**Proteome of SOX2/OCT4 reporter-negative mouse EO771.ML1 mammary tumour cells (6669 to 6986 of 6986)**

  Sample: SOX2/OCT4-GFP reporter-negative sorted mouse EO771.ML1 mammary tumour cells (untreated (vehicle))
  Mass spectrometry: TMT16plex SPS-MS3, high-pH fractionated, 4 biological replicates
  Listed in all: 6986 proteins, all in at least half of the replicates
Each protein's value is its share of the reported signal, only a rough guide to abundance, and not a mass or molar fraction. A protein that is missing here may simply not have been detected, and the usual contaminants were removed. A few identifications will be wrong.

| rank | symbol | accession | name | share (ppm) |
| --- | --- | --- | --- | --- |
| 6669 | C1ra | Q8CG16 | Complement C1r-A subcomponent | 7.3 |
| 6670 | Gm4951 | Q3UED7 | Interferon-gamma-inducible GTPase Ifgga2 protein | 7.3 |
| 6671 | Cramp1 | Q6PG95 | Protein cramped-like | 7.3 |
| 6672 | Cry2 | Q9R194 | Cryptochrome-2 | 7.3 |
| 6673 | Dbf4 | Q9QZ41 | Protein DBF4 homolog A | 7.2 |
| 6674 | Ap1g2 | O88512 | AP-1 complex subunit gamma-like 2 | 7.2 |
| 6675 | Trerf1 | Q8BXJ2 | Transcriptional-regulating factor 1 | 7.2 |
| 6676 | Rabif | Q91X96 | Guanine nucleotide exchange factor MSS4 | 7.2 |
| 6677 | Jak3 | Q62137 | Tyrosine-protein kinase JAK3 | 7.2 |
| 6678 | Sharpin | Q91WA6 | Sharpin | 7.2 |
| 6679 | Arl6ip4 | Q9JM93 | ADP-ribosylation factor-like protein 6-interacting protein 4 | 7.2 |
| 6680 | Herpud1 | Q3TMN9 | Homocysteine-inducible, endoplasmic reticulum stress-inducible, ubiquitin-like domain member 1, isoform CRA_b | 7.2 |
| 6681 | Birc2 | Q62210 | Baculoviral IAP repeat-containing protein 2 | 7.2 |
| 6682 | Dab2ip | A2AUX5 | Disabled homolog 2-interacting protein | 7.1 |
| 6683 | Nme4 | Q9CS68 | Nucleoside diphosphate kinase | 7.1 |
| 6684 | Cdc6 | O89033 | Cell division control protein 6 homolog | 7.1 |
| 6685 | Mpg | Q3U1C9 | Uncharacterized protein | 7.1 |
| 6686 | Kdm8 | Q9CXT6 | Bifunctional peptidase and arginyl-hydroxylase JMJD5 | 7.1 |
| 6687 | Rab2b | P59279 | Ras-related protein Rab-2B | 7.1 |
| 6688 | Slc25a32 | Q3T9D8 | Mitochondrial folate transporter/carrier | 7.1 |
| 6689 | Ercc6 | F8VPZ5 | DNA excision repair protein ERCC-6 | 7.1 |
| 6690 | Ripk3 | E9PZP3 | Receptor-interacting serine/threonine-protein kinase 3 | 7.1 |
| 6691 | Itpripl2 | Q3UV16 | Inositol 1,4,5-trisphosphate receptor-interacting protein-like 2 | 7 |
| 6692 | Ift81 | O35594 | Intraflagellar transport protein 81 homolog | 7 |
| 6693 | Mul1 | Q8VCM5 | Mitochondrial ubiquitin ligase activator of NFKB 1 | 7 |
| 6694 | Slc25a14 | Q8CJ23 | Brain mitochondrial carrier protein long-inserted form | 7 |
| 6695 | Per1 | O35973 | Period circadian protein homolog 1 | 7 |
| 6696 | Tmem251 | Q3UNL7 | Lysosomal enzyme trafficking factor | 7 |
| 6697 | Sync | C0LQ87 | Syncoilin isoform 2 | 7 |
| 6698 | Pgm2l1 | Q8CAA7 | Glucose 1,6-bisphosphate synthase | 7 |
| 6699 | Tcf7l2 | Q3V1G9 | HMG box domain-containing protein | 6.9 |
| 6700 | Slx4ip | Q9D7Y9 | Protein SLX4IP | 6.9 |
| 6701 | Jtb | Q3UJR4 | Uncharacterized protein | 6.9 |
| 6702 | Taf4b | Q8C0S6 | TAF4 domain-containing protein | 6.9 |
| 6703 | Mdfic | A0A087WPB2 | MyoD family inhibitor domain-containing protein | 6.9 |
| 6704 | Hs6st1 | Q9QYK5 | Heparan-sulfate 6-O-sulfotransferase 1 | 6.8 |
| 6705 | Zcchc14 | Q8VIG0 | Zinc finger CCHC domain-containing protein 14 | 6.8 |
| 6706 | Tmub2 | Q3V209 | Transmembrane and ubiquitin-like domain-containing protein 2 | 6.8 |
| 6707 | Ammecr1 | Q9JHT5 | Nuclear protein AMMECR1 | 6.8 |
| 6708 | Asah2 | A0A494B9A2 | Neutral ceramidase | 6.8 |
| 6709 | Med18 | Q9CZ82 | Mediator of RNA polymerase II transcription subunit 18 | 6.8 |
| 6710 | Slc39a13 | B2RQ45 | Solute carrier family 39 (Metal ion transporter), member 13 | 6.8 |
| 6711 | Pla2g6 | Q3U613 | Uncharacterized protein | 6.7 |
| 6712 | Cdkn2aipnl | Q9D211 | CDKN2AIP N-terminal-like protein | 6.7 |
| 6713 | Rcbtb2 | Q99LJ7 | RCC1 and BTB domain-containing protein 2 | 6.7 |
| 6714 | Smarcd3 | Q6P9Z1 | SWI/SNF-related matrix-associated actin-dependent regulator of chromatin subfamily D member 3 | 6.7 |
| 6715 | Stxbp2 | F8WGM5 | Syntaxin-binding protein 2 | 6.7 |
| 6716 | Ei24 | A0A0R4J250 | Etoposide induced 2.4 mRNA | 6.7 |
| 6717 | Klhl20 | Q8VCK5 | Kelch-like protein 20 | 6.7 |
| 6718 | AU040320 | Z4YK56 | Expressed sequence AU040320 | 6.7 |
| 6719 | Phlpp2 | J3QM82 | PH domain leucine-rich repeat-containing protein phosphatase 2 | 6.6 |
| 6720 | Ap4b1 | Q3TN27 | AP complex subunit beta | 6.6 |
| 6721 | Taf10 | Q8K0H5 | Transcription initiation factor TFIID subunit 10 | 6.6 |
| 6722 | Cdr2 | Q3TAP7 | Uncharacterized protein | 6.6 |
| 6723 | BC052040 | E9PWV4 | cDNA sequence BC052040 | 6.6 |
| 6724 | Pgpep1 | Q9ESW8 | Pyroglutamyl-peptidase 1 | 6.5 |
| 6725 | Htra1 | Q9R118 | Serine protease HTRA1 | 6.5 |
| 6726 | Dclk2 | A0A0A6YX71 | Serine/threonine-protein kinase DCLK2 | 6.5 |
| 6727 | Ldb1 | P70662 | LIM domain-binding protein 1 | 6.4 |
| 6728 | Tada2b | D3Z4Z0 | Transcriptional adapter | 6.4 |
| 6729 | Cox6a1 | P43024 | Cytochrome c oxidase subunit 6A1, mitochondrial | 6.4 |
| 6730 | Trim8 | Q99PJ2 | E3 ubiquitin-protein ligase TRIM8 | 6.4 |
| 6731 | Akirin2 | B1AXD8 | Akirin-2 | 6.4 |
| 6732 | Surf1 | A0A0A6YVR9 | SURF1-like protein | 6.4 |
| 6733 | Shprh | Q7TPQ3 | E3 ubiquitin-protein ligase SHPRH | 6.4 |
| 6734 | Ranbp6 | Q8BIV3 | Ran-binding protein 6 | 6.4 |
| 6735 | Tob2 | Q9JM55 | Protein Tob2 | 6.4 |
| 6736 | Mtmr2 | Q9Z2D1 | Phosphatidylinositol-3,5-bisphosphate 3-phosphatase MTMR2 | 6.3 |
| 6737 | St3gal6 | Q8VIB3 | Type 2 lactosamine alpha-2,3-sialyltransferase | 6.3 |
| 6738 | Siae | P70665 | Sialate O-acetylesterase | 6.3 |
| 6739 | Tmed1 | Q3V009 | Transmembrane emp24 domain-containing protein 1 | 6.3 |
| 6740 | Helq | F7DCU7 | Helicase POLQ-like | 6.3 |
| 6741 | Pot1b | H7BX60 | Protection of telomeres 1B | 6.3 |
| 6742 | Rab13 | Q9DD03 | Ras-related protein Rab-13 | 6.2 |
| 6743 | Phc3 | Q8CHP6 | Polyhomeotic-like protein 3 | 6.2 |
| 6744 | Znf639 | Q99KZ6 | Zinc finger protein 639 | 6.2 |
| 6745 | C2cd5 | Q7TPS5 | C2 domain-containing protein 5 | 6.2 |
| 6746 | Zfp64 | A2AQR4 | Zinc finger protein 64 | 6.2 |
| 6747 | Stat5a | B2C3G8 | Signal transducer and activator of transcription | 6.2 |
| 6748 | Rcor3 | A0A0A6YWP7 | REST corepressor 3 | 6.2 |
| 6749 | Wwp1 | Q05CE4 | E3 ubiquitin-protein ligase | 6.1 |
| 6750 | Mthfd2l | D3YZG8 | Bifunctional methylenetetrahydrofolate dehydrogenase/cyclohydrolase 2, mitochondrial | 6.1 |
| 6751 | Loxl2 | P58022 | Lysyl oxidase homolog 2 | 6.1 |
| 6752 | Ercc1 | P07903 | DNA excision repair protein ERCC-1 | 6.1 |
| 6753 | Kdelr1 | Q99JH8 | ER lumen protein-retaining receptor 1 | 6.1 |
| 6754 | Leng1 | Q9DB98 | Leukocyte receptor cluster member 1 homolog | 6.1 |
| 6755 | Pax9 | P47242 | Paired box protein Pax-9 | 6.1 |
| 6756 | Wdr13 | S4R225 | WD repeat-containing protein 13 | 6.1 |
| 6757 | Kctd20 | Q80ZU2 | Kctd20 protein | 6 |
| 6758 | Slc27a1 | Q3TN26 | AMP-binding domain-containing protein | 6 |
| 6759 | Mrm2 | Q9CPY0 | rRNA methyltransferase 2, mitochondrial | 6 |
| 6760 | Ctdnep1 | Q3TP92 | CTD nuclear envelope phosphatase 1 | 6 |
| 6761 | Med22 | A2ALA4 | Mediator of RNA polymerase II transcription subunit 22 | 6 |
| 6762 | Dnaaf2 | Q8BPI1 | Protein kintoun | 5.9 |
| 6763 | Sept2 | E9Q3V6 | Septin 2 | 5.9 |
| 6764 | Polr3k | Q8BU05 | DNA-directed RNA polymerase subunit | 5.9 |
| 6765 | Pcgf5 | Q3UK78 | Polycomb group RING finger protein 5 | 5.9 |
| 6766 | Prdm15 | E9Q8T2 | PR domain zinc finger protein 15 | 5.9 |
| 6767 | Gas2l3 | A0A0R4J1A6 | GAS2-like protein 3 | 5.9 |
| 6768 | Ccdc174 | A0A0R4J0L8 | Coiled-coil domain-containing protein 174 | 5.9 |
| 6769 | Chn1 | A7VK13 | Alpha2-chimerin | 5.9 |
| 6770 | Alkbh7 | Q9D6Z0 | Alpha-ketoglutarate-dependent dioxygenase alkB homolog 7, mitochondrial | 5.9 |
| 6771 | Akr1c13 | Q571M4 | MKIAA4014 protein | 5.9 |
| 6772 | Lrig3 | Q6P1C6 | Leucine-rich repeats and immunoglobulin-like domains protein 3 | 5.9 |
| 6773 | Vhl | Q3TTE7 | von Hippel-Lindau syndrome homolog, isoform CRA_a | 5.8 |
| 6774 | Mettl25 | Q6NXH8 | Probable methyltransferase-like protein 25 | 5.8 |
| 6775 | Myc | P01108 | Myc proto-oncogene protein | 5.8 |
| 6776 | Lpin1 | Q91ZP3 | Phosphatidate phosphatase LPIN1 | 5.8 |
| 6777 | Arhgap19 | E9Q4T1 | Rho GTPase-activating protein 19 | 5.8 |
| 6778 | Nsun6 | A2ASK1 | Putative methyltransferase NSUN6 | 5.8 |
| 6779 | Slc12a9 | Q99MR3 | Solute carrier family 12 member 9 | 5.8 |
| 6780 | Fam241a | Q9CZL2 | Uncharacterized protein FAM241A | 5.8 |
| 6781 | Zbtb7b | Q64321 | Zinc finger and BTB domain-containing protein 7B | 5.7 |
| 6782 | Mark4 | Q8CIP4 | MAP/microtubule affinity-regulating kinase 4 | 5.7 |
| 6783 | Styk1 | Q6J9G1 | Tyrosine-protein kinase STYK1 | 5.7 |
| 6784 | Tuba3b | Q5FW91 | Tubulin alpha chain | 5.7 |
| 6785 | Ung | A0A0G2JDS8 | Uracil-DNA glycosylase | 5.6 |
| 6786 | Tfpt | Q9CRJ8 | Uncharacterized protein | 5.6 |
| 6787 | Derl2 | Q8BNI4 | Derlin-2 | 5.6 |
| 6788 | St3gal1 | P54751 | CMP-N-acetylneuraminate-beta-galactosamide-alpha-2,3-sialyltransferase 1 | 5.6 |
| 6789 | Crtc1 | Q68ED7 | CREB-regulated transcription coactivator 1 | 5.5 |
| 6790 | Dpy19l3 | Q71B07 | Protein C-mannosyl-transferase DPY19L3 | 5.5 |
| 6791 | Ttc21b | Q0HA38 | Tetratricopeptide repeat protein 21B | 5.5 |
| 6792 | Tyw3 | Q8BSA9 | tRNA wybutosine-synthesizing protein 3 homolog | 5.5 |
| 6793 | 9030617O03Rik | E9QMK9 | D-glutamate cyclase, mitochondrial | 5.5 |
| 6794 | Sec14l2 | Q99J08 | SEC14-like protein 2 | 5.5 |
| 6795 | H2ac21 | Q64522 | Histone H2A type 2-B | 5.5 |
| 6796 | Phlda1 | Q62392 | Pleckstrin homology-like domain family A member 1 | 5.4 |
| 6797 | Pgam2 | Q5NCI4 | Phosphoglycerate mutase | 5.4 |
| 6798 | Efemp2 | Q542X5 | Epidermal growth factor-containing fibulin-like extracellular matrix protein 2, isoform CRA_a | 5.4 |
| 6799 | Ifit2 | Q8C9D5 | TPR_REGION domain-containing protein | 5.4 |
| 6800 | Rnf6 | Q9DBU5 | E3 ubiquitin-protein ligase RNF6 | 5.3 |
| 6801 | Fra10ac1 | Q8BP78 | Protein FRA10AC1 homolog | 5.3 |
| 6802 | Cxcl10 | Q3UCV1 | C-X-C motif chemokine | 5.3 |
| 6803 | Slfn4 | B2RWZ6 | Schlafen 4 | 5.2 |
| 6804 | Blzf1 | Q8R2X8 | Golgin-45 | 5.2 |
| 6805 | Enkd1 | Q7TSV9 | Enkurin domain-containing protein 1 | 5.2 |
| 6806 | Gde1 | Q9JL56 | Glycerophosphodiester phosphodiesterase 1 | 5.2 |
| 6807 | Lrig2 | B2RRI5 | Leucine-rich repeats and immunoglobulin-like domains protein 2 | 5.2 |
| 6808 | Bcas3 | B1AR74 | Breast carcinoma-amplified sequence 3 homolog | 5.1 |
| 6809 | Myo7a | P97479 | Unconventional myosin-VIIa | 5.1 |
| 6810 | Ppp2r5b | Q6PD28 | Serine/threonine-protein phosphatase 2A 56 kDa regulatory subunit beta isoform | 5.1 |
| 6811 | Cbfa2t2 | O70374 | Protein CBFA2T2 | 5 |
| 6812 | Miga1 | Q4QQM5 | Mitoguardin 1 | 5 |
| 6813 | Bcar3 | Q9QZK2 | Breast cancer anti-estrogen resistance protein 3 homolog | 5 |
| 6814 | Dync2i2 | Q5U4F6 | Cytoplasmic dynein 2 intermediate chain 2 | 5 |
| 6815 | Zmiz2 | Q8CIE2 | Zinc finger MIZ domain-containing protein 2 | 5 |
| 6816 | Vasn | Q9CZT5 | Vasorin | 5 |
| 6817 | Rhox2h | K7N6P1 | Reproductive homeobox 2H | 5 |
| 6818 | Maml1 | F6UY95 | Mastermind-like protein 1 | 5 |
| 6819 | Sgsm3 | Q8VCZ6 | Small G protein signaling modulator 3 | 5 |
| 6820 | Clptm1l | Q8BXA5 | Lipid scramblase CLPTM1L | 5 |
| 6821 | Rfx3 | G5E890 | Transcription factor RFX3 | 4.9 |
| 6822 | Hic1 | Z4YJP0 | Hypermethylated in cancer 1 protein | 4.9 |
| 6823 | Depdc5 | Q8BVE2 | Uncharacterized protein | 4.9 |
| 6824 | Mospd1 | Q3UT40 | MSP domain-containing protein | 4.9 |
| 6825 | Il4ra | Q3U905 | Interleukin 4 receptor, alpha | 4.9 |
| 6826 | Ikbke | Q9R0T8 | Inhibitor of nuclear factor kappa-B kinase subunit epsilon | 4.9 |
| 6827 | Ndufb6 | A2AP31 | NADH dehydrogenase [ubiquinone] 1 beta subcomplex subunit 6 | 4.9 |
| 6828 | Tmod1 | P49813 | Tropomodulin-1 | 4.9 |
| 6829 | Ssbp3 | Q9D032 | Single-stranded DNA-binding protein 3 | 4.8 |
| 6830 | Amotl2 | B8JK87 | Angiomotin-like protein 2 | 4.8 |
| 6831 | Mical2 | Q8BML1 | [F-actin]-monooxygenase MICAL2 | 4.8 |
| 6832 | 0610012G03Rik | A0A0J9YTR2 | RIKEN cDNA 0610012G03 gene | 4.8 |
| 6833 | Stk11 | Q9WTK7 | Serine/threonine-protein kinase STK11 | 4.8 |
| 6834 | Tnfaip1 | O70479 | BTB/POZ domain-containing adapter for CUL3-mediated RhoA degradation protein 2 | 4.8 |
| 6835 | 1110038F14Rik | Q3U6N9 | UPF0488 protein C8orf33 homolog | 4.7 |
| 6836 | Tmem135 | Q9CYV5 | Transmembrane protein 135 | 4.7 |
| 6837 | Mfsd5 | Q921Y4 | Molybdate-anion transporter | 4.7 |
| 6838 | Dtwd1 | Q9D8U7 | tRNA-uridine aminocarboxypropyltransferase 1 | 4.7 |
| 6839 | Cmtm4 | Q8CJ61 | CKLF-like MARVEL transmembrane domain-containing protein 4 | 4.7 |
| 6840 | Tor2a | H3BK73 | Prosalusin | 4.7 |
| 6841 | Mea1 | Q9DB93 | Uncharacterized protein | 4.7 |
| 6842 | Dus4l | Q32M08 | tRNA-dihydrouridine(20a/20b) synthase [NAD(P)+]-like | 4.7 |
| 6843 | Zdhhc12 | Q8VC90 | Palmitoyltransferase ZDHHC12 | 4.6 |
| 6844 | Stil | Q60988 | SCL-interrupting locus protein homolog | 4.6 |
| 6845 | Spindoc | A0A494BBB2 | Spindlin interactor and repressor of chromatin-binding protein | 4.6 |
| 6846 | Serpinb1a | Q9D154 | Leukocyte elastase inhibitor A | 4.6 |
| 6847 | Ap1s2 | Q3TIV9 | AP complex subunit sigma | 4.6 |
| 6848 | Zbtb20 | Q8K0L9 | Zinc finger and BTB domain-containing protein 20 | 4.5 |
| 6849 | Slfn8 | Q7TMF0 | Schlafen 8 | 4.5 |
| 6850 | Nrf1 | Q8CAV3 | Uncharacterized protein | 4.5 |
| 6851 | Znf131 | Q8K3J5 | Zinc finger protein 131 | 4.5 |
| 6852 | Esco1 | Q3ULS5 | Uncharacterized protein | 4.5 |
| 6853 | Ccndbp1 | A0A0R4J177 | Cyclin-D1-binding protein 1 | 4.5 |
| 6854 | Dpagt1 | P42867 | UDP-N-acetylglucosamine--dolichyl-phosphate N-acetylglucosaminephosphotransferase | 4.4 |
| 6855 | Mtm1 | Q5DTJ6 | MKIAA4176 protein | 4.4 |
| 6856 | Ddhd1 | Q80YA3 | Phospholipase DDHD1 | 4.4 |
| 6857 | Tbx1 | B9EII4 | T-box 1 | 4.4 |
| 6858 | Alkbh4 | Q9D8F1 | Alpha-ketoglutarate-dependent dioxygenase alkB homolog 4 | 4.4 |
| 6859 | Topors | Q80Z37 | E3 ubiquitin-protein ligase Topors | 4.4 |
| 6860 | F2r | P30558 | Proteinase-activated receptor 1 | 4.4 |
| 6861 | Acyp2 | P56375 | Acylphosphatase-2 | 4.4 |
| 6862 | Hypk | Q9CR41 | Huntingtin-interacting protein K | 4.3 |
| 6863 | Nhp2 | Q9CRB2 | H/ACA ribonucleoprotein complex subunit 2 | 4.3 |
| 6864 | Tmem11 | Q8BK08 | Transmembrane protein 11, mitochondrial | 4.2 |
| 6865 | 8430427H17Rik | Q3UH85 | Nucleolar protein 4-like | 4.2 |
| 6866 | Hacl1 | E9Q7H7 | 2-hydroxyacyl-CoA lyase 1 | 4.2 |
| 6867 | Suox | Q8R086 | Sulfite oxidase, mitochondrial | 4.2 |
| 6868 | Dph7 | Q9CYU6 | Diphthine methyltransferase | 4.1 |
| 6869 | Tyro3 | P55144 | Tyrosine-protein kinase receptor TYRO3 | 4.1 |
| 6870 | Borcs6 | Q9D6W8 | BLOC-1-related complex subunit 6 | 4.1 |
| 6871 | Arhgap25 | Q8BYW1 | Rho GTPase-activating protein 25 | 4.1 |
| 6872 | Akt1s1 | Q9D1F4 | Proline-rich AKT1 substrate 1 | 4.1 |
| 6873 | Znf263 | Q8CF60 | Zinc finger protein 263 | 4.1 |
| 6874 | Gstm5 | P48774 | Glutathione S-transferase Mu 5 | 4.1 |
| 6875 | Fchsd2 | Q3USJ8 | F-BAR and double SH3 domains protein 2 | 4 |
| 6876 | Zfp451 | Q6P6L8 | Zfp451 protein | 4 |
| 6877 | Foxm1 | E9Q7Y0 | Forkhead box protein M1 | 4 |
| 6878 | F13a1 | Q9DBT1 | WHEP-TRS domain-containing protein | 3.9 |
| 6879 | Des | Q3V2C6 | IF rod domain-containing protein | 3.9 |
| 6880 | Epb41 | A0A1D5RLV1 | Protein 4.1 | 3.9 |
| 6881 | Usf2 | F6PWU6 | Upstream stimulatory factor 2 | 3.9 |
| 6882 | Zdhhc21 | Q9D270 | Palmitoyltransferase ZDHHC21 | 3.9 |
| 6883 | Amd1 | P0DMN7 | S-adenosylmethionine decarboxylase proenzyme 1 | 3.9 |
| 6884 | Ptov1 | Q91VU8 | Prostate tumor-overexpressed gene 1 protein homolog | 3.9 |
| 6885 | Slc35c1 | Q8R2I1 | GDP-fucose transporter 1 | 3.8 |
| 6886 | Lnx2 | Q91XL2 | Ligand of Numb protein X 2 | 3.8 |
| 6887 | Cep290 | Q6A078 | Centrosomal protein of 290 kDa | 3.8 |
| 6888 | Alg1 | Q921Q3 | Chitobiosyldiphosphodolichol beta-mannosyltransferase | 3.8 |
| 6889 | U2af1l4 | E9Q1I7 | Splicing factor U2AF 26 kDa subunit | 3.8 |
| 6890 | Nab1 | Q61122 | NGFI-A-binding protein 1 | 3.8 |
| 6891 | Pank3 | Q8R2W9 | Pantothenate kinase 3 | 3.8 |
| 6892 | Hemk2 | Q6SKR2 | Methyltransferase HEMK2 | 3.8 |
| 6893 | Cers6 | H3BL08 | Ceramide synthase 6 | 3.8 |
| 6894 | Hexim2 | Q3TVI4 | Protein HEXIM2 | 3.7 |
| 6895 | Prkce | P16054 | Protein kinase C epsilon type | 3.7 |
| 6896 | Bckdk | A0A0U1RNL7 | Protein-serine/threonine kinase | 3.7 |
| 6897 | Recql5 | Q8VID5 | ATP-dependent DNA helicase Q5 | 3.7 |
| 6898 | Fam98c | E9PYD1 | Family with sequence similarity 98, member C | 3.7 |
| 6899 | Tmco1 | A0A0A6YVS2 | Calcium load-activated calcium channel | 3.7 |
| 6900 | Med25 | A0A140LIH0 | Mediator of RNA polymerase II transcription subunit 25 | 3.6 |
| 6901 | Sh3rf1 | E9QQ33 | E3 ubiquitin-protein ligase SH3RF1 | 3.6 |
| 6902 | Selenon | D3Z2R5 | Selenoprotein N | 3.6 |
| 6903 | Slc25a25 | A2ASZ8 | Mitochondrial adenyl nucleotide antiporter SLC25A25 | 3.6 |
| 6904 | Alg10b | Q3UPY7 | Dol-P-Glc:Glc(2)Man(9)GlcNAc(2)-PP-Dol alpha-1,2-glucosyltransferase | 3.6 |
| 6905 | Gbp6 | Q7TMV8 | Mpa2l protein | 3.6 |
| 6906 | Avpi1 | Q9D7H4 | Arginine vasopressin-induced protein 1 | 3.5 |
| 6907 | Kmt5b | Q3U8K7 | Histone-lysine N-methyltransferase KMT5B | 3.5 |
| 6908 | Nav2 | Q6ZPE7 | MKIAA3015 protein | 3.5 |
| 6909 | Scamp4 | Q3TGX0 | Secretory carrier-associated membrane protein | 3.5 |
| 6910 | Sys1 | Q78S06 | Protein SYS1 homolog | 3.5 |
| 6911 | Timp1 | P12032 | Metalloproteinase inhibitor 1 | 3.5 |
| 6912 | Commd2 | Q497T6 | COMM domain containing 2 | 3.4 |
| 6913 | Dcaf15 | Q6PFH3 | DDB1- and CUL4-associated factor 15 | 3.4 |
| 6914 | Polg | P54099 | DNA polymerase subunit gamma-1 | 3.4 |
| 6915 | Vcpkmt | Q8C436 | Protein N-lysine methyltransferase METTL21D | 3.4 |
| 6916 | Gpr149 | Q3UVY1 | Probable G-protein coupled receptor 149 | 3.4 |
| 6917 | Ndel1 | Q9ERR1 | Nuclear distribution protein nudE-like 1 | 3.4 |
| 6918 | Homer1 | E9Q0I8 | Homer protein homolog 1 | 3.4 |
| 6919 | Uqcc4 | Q6RUT7 | Ubiquinol-cytochrome c reductase complex assembly factor 4 | 3.4 |
| 6920 | Cep20 | Q9CZS3 | Centrosomal protein 20 | 3.4 |
| 6921 | Dcun1d2 | Q8BZJ7 | DCN1-like protein 2 | 3.4 |
| 6922 | Rnf220 | Q9D4L6 | E3 ubiquitin-protein ligase Rnf220 | 3.3 |
| 6923 | Cdc26 | Q99JP4 | Anaphase-promoting complex subunit CDC26 | 3.3 |
| 6924 | Lsm11 | Q5SUH5 | U7 snRNP-specific Sm-like protein LSM11 | 3.3 |
| 6925 | Usp20 | Q8C6M1 | Ubiquitin carboxyl-terminal hydrolase 20 | 3.3 |
| 6926 | Med12l | Q6ZPK9 | MKIAA1635 protein | 3.2 |
| 6927 | Gm50364 | D6RI20 | Haloacid dehalogenase-like hydrolase domain-containing protein 2 | 3.2 |
| 6928 | Nxt2 | Q3UNA4 | NTF2-related export protein 2 | 3.1 |
| 6929 | Zgrf1 | Q0VGT4 | 5'-3' DNA helicase ZGRF1 | 3.1 |
| 6930 | Gsta4 | P24472 | Glutathione S-transferase A4 | 3.1 |
| 6931 | Larp1b | F6U5V1 | La ribonucleoprotein domain family, member 1B | 3.1 |
| 6932 | Edem2 | Q8BJT9 | ER degradation-enhancing alpha-mannosidase-like protein 2 | 3.1 |
| 6933 | Pex10 | B1AUE5 | Peroxisome biogenesis factor 10 | 3.1 |
| 6934 | Rwdd2b | Q99M03 | RWD domain-containing protein 2B | 3.1 |
| 6935 | Alkbh2 | Q6P6J4 | DNA oxidative demethylase ALKBH2 | 3 |
| 6936 | Fam64a | Q5RIU1 | Protein PIMREG | 3 |
| 6937 | Drosha | Q6PF88 | Rnasen protein | 3 |
| 6938 | Arl15 | Q8BGR6 | ADP-ribosylation factor-like protein 15 | 3 |
| 6939 | C78339 | Q3TBV3 | RDD domain-containing protein | 3 |
| 6940 | Amfr | Q3TCI2 | Uncharacterized protein | 3 |
| 6941 | Ino80b | Q80ZV5 | Ino80b protein | 2.9 |
| 6942 | Trim2 | Q3URK9 | Uncharacterized protein | 2.9 |
| 6943 | Rbm4b | Q8VE92 | RNA-binding protein 4B | 2.9 |
| 6944 | Gm5580 | A0A0N4SVP8 | Eukaryotic translation initiation factor 4A3-like 2 | 2.9 |
| 6945 | Capn15 | Q9JLG8 | Calpain-15 | 2.8 |
| 6946 | AI467606 | Q8C708 | Transmembrane protein C16orf54 homolog | 2.8 |
| 6947 | Pcdhgc5 | Q91XW9 | MCG133388, isoform CRA_f | 2.8 |
| 6948 | Gm15114 | B1B0X6 | Predicted gene 15114 | 2.8 |
| 6949 | Gnao1 | P18872 | Guanine nucleotide-binding protein G(o) subunit alpha | 2.7 |
| 6950 | Ehbp1 | Q69ZW3 | EH domain-binding protein 1 | 2.7 |
| 6951 | Usp54 | Q8BL06 | Ubiquitin carboxyl-terminal hydrolase 54 | 2.7 |
| 6952 | Lrrcc1 | E9QNC6 | Leucine-rich repeat and coiled-coil domain-containing protein 1 | 2.7 |
| 6953 | BC017158 | A0A0R4J0B5 | cDNA sequence BC017158 | 2.7 |
| 6954 | Brf2 | Q3UAW9 | Transcription factor IIIB 50 kDa subunit | 2.7 |
| 6955 | Slc25a29 | Q8BL03 | Mitochondrial basic amino acids transporter | 2.7 |
| 6956 | Med21 | Q9CQ39 | Mediator of RNA polymerase II transcription subunit 21 | 2.7 |
| 6957 | Yipf6 | B1AV66 | Protein YIPF | 2.7 |
| 6958 | Pknox1 | A0A494B958 | Homeobox protein PKNOX1 | 2.6 |
| 6959 | Sema5a | Q62217 | Semaphorin-5A | 2.6 |
| 6960 | Ntn3 | Q52KG2 | Netrin 2-like (Chicken), isoform CRA_a | 2.6 |
| 6961 | Timm10b | Q9WV96 | Mitochondrial import inner membrane translocase subunit Tim10 B | 2.6 |
| 6962 | C2cd3 | Q52KB6 | C2 domain-containing protein 3 | 2.6 |
| 6963 | D17H6S53E | B2RS43 | DNA segment, Chr 17, human D6S53E | 2.6 |
| 6964 | Dctpp1 | Q9QY93 | dCTP pyrophosphatase 1 | 2.6 |
| 6965 | Ttc7a | Q8BGB2 | Tetratricopeptide repeat protein 7A | 2.6 |
| 6966 | Alg13 | Q9D8C3 | UDP-N-acetylglucosamine transferase subunit ALG13 | 2.5 |
| 6967 | Psmg4 | P0C7N9 | Proteasome assembly chaperone 4 | 2.5 |
| 6968 | Tubb4a | Q9D6F9 | Tubulin beta-4A chain | 2.4 |
| 6969 | Mrfap1 | Q9CQL7 | MORF4 family-associated protein 1 | 2.4 |
| 6970 | Osbpl5 | Q9ER64 | Oxysterol-binding protein-related protein 5 | 2.4 |
| 6971 | Yaf2 | Q99LW6 | YY1-associated factor 2 | 2.3 |
| 6972 | Cdca7 | Q9D0M2 | Cell division cycle-associated protein 7 | 2.3 |
| 6973 | Znf335 | A2A5K6 | Zinc finger protein 335 | 2.3 |
| 6974 | Pwwp2b | E9Q9M8 | PWWP domain-containing protein 2B | 2.2 |
| 6975 | Lrp5 | Q571K3 | MKIAA4142 protein | 2.2 |
| 6976 | Smyd4 | Q8BTK5 | Protein-lysine N-methyltransferase SMYD4 | 2.2 |
| 6977 | Ubtd1 | Q91WB7 | Ubiquitin domain-containing protein 1 | 2.2 |
| 6978 | Trim41 | Q5NCC3 | E3 ubiquitin-protein ligase TRIM41 | 2.1 |
| 6979 | Ctage5 | H3BJS0 | Melanoma inhibitory activity protein 2 | 2.1 |
| 6980 | Dolk | Q8R2Y3 | Dolichol kinase | 2.1 |
| 6981 | Pcnx3 | Q8VI59 | Pecanex-like protein 3 | 2.1 |
| 6982 | Cc2d2a | Q8CFW7 | Coiled-coil and C2 domain-containing protein 2A | 2 |
| 6983 | Ttc3 | O88196 | E3 ubiquitin-protein ligase TTC3 | 1.9 |
| 6984 | Kif5c | Q3TY51 | Kinesin-like protein | 1.9 |
| 6985 | Eif4e3 | Q9DBB5 | Eukaryotic translation initiation factor 4E type 3 | 1.7 |
| 6986 | Gm14295 | A2BG91 | Novel KRAB box and zinc finger, C2H2 type domain containing protein | 1.3 |